Title: uacR (Putative uric acid sigma-54-dependent transcriptional regulator UacR), Escherichia coli

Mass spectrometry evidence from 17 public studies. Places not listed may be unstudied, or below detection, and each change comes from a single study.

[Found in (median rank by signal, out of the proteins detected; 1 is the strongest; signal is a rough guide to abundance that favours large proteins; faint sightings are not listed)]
- cultured cells (Escherichia coli with Piromyces finnis); no. 960 of 1600 (1 study)
- cultured cells; no. 1400 of 2400 (10 studies, middle half 970 to 1500)
- cultured cells (Escherichia coli with Escherichia virus T7); no. 1600 of 2700 (1 study)
- biofilm; no. 1700 of 2600 (1 study)

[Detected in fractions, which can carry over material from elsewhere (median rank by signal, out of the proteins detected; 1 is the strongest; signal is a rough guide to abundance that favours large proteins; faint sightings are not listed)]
- cultured cells, membrane vesicles; no. 420 of 1500 (1 study)
- cultured cells, membrane vesicles, gradient fraction 8; no. 540 of 2000 (1 study)

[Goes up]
- Escherichia coli clinical strain MS14387 cells; human serum vs RPMI medium, 2 h: 1.8x (n=6)
- Escherichia coli K-12 MG1655 cultures; 5x rnpA49 amplification vs rnpA49 parent, both at 40 C: 1.8x (n=2)
- Escherichia coli BW25113 cells grown anaerobically in LB with nitrate; tusA deletion vs wild type: quantified only in ΔtusA (n=3)

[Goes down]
- Escherichia coli W3110 Δrha cells carrying a rhamnose-inducible expression vector, grown in LB; periplasmic hGH production (DsbA signal peptide) vs empty vector: 3.2x (n=3)
- Escherichia coli W3110 Δrha cells carrying a rhamnose-inducible expression vector, grown in LB; periplasmic hGH production (OmpA signal peptide) vs empty vector: 1.7x (n=3)
- Escherichia coli ATCC 25922 grown to early stationary phase in Mueller-Hinton broth; nitroxoline-resistant mutant M1 vs wild type: 2.8x (n=4)
- Escherichia coli ATCC 25922 grown to early stationary phase in Mueller-Hinton broth; nitroxoline-resistant mutant M7 vs wild type: 3.6x (n=4)
- Escherichia coli ATCC 25922 grown to early stationary phase in Mueller-Hinton broth; nitroxoline-resistant mutant M10 vs wild type: 2.1x (n=4)
- Escherichia coli K-12 MG1655 cultures; lon E240K suppressor vs rnpA49 parent, both at 30 C: 2.8x (n=2)
- Escherichia coli K-12 MG1655 cultures; lon E240K suppressor vs rnpA49 parent, both at 40 C: 2.3x (n=2)
- Escherichia coli BW25113 cells grown anaerobically in LB with nitrate; 2,2'-dipyridyl (iron chelation) vs no chelator, in tusA deletion: 1.7x (n=3)
- Escherichia coli ATCC 25922 cells grown in LB to early stationary phase; corramycin (0.125x MIC) vs DMSO: 2.7x (n=4)
- Escherichia coli BW25113 cells grown in Mueller Hinton broth, stationary phase; tolC ybjP double deletion vs wild type, stationary phase: 2x (n=3)